Title: LOC123066247 (Uncharacterized protein) in Triticum aestivum [A0A3B5Y5E3]

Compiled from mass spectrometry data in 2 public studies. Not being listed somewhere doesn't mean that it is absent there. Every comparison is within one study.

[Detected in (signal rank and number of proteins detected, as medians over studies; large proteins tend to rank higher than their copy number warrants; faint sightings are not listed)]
- sourdough (microbial community with Triticum aestivum): rank 270 of 2500 (1 study)
- sourdough bread (microbial community with Triticum aestivum): rank 260 of 1800 (1 study)
- wheat flour: rank 280 of 1900 (1 study)
- yeast bread (Triticum aestivum with Saccharomyces cerevisiae): rank 350 of 1400 (1 study)
- root: rank 4000 of 6100 (1 study)